# ABC-type transporter, periplasmic component: PAAT family (H16_A0771) in Cupriavidus necator

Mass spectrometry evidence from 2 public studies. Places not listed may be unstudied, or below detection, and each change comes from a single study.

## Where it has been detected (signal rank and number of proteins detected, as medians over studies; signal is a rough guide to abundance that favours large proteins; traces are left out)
  cultured cells | no. 830 of 3100 (2 studies, 370 to 1300)

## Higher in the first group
  Cupriavidus necator H16 strain 2071 autotrophic cultures; 5% CO2 vs 0.05% CO2: 2.5x (n=3)

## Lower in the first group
  Cupriavidus necator H16 cells from substrate-limited chemostats; dilution rate 0.25 per h vs 0.05 per h, both fructose-limited: 3.7x (n=4)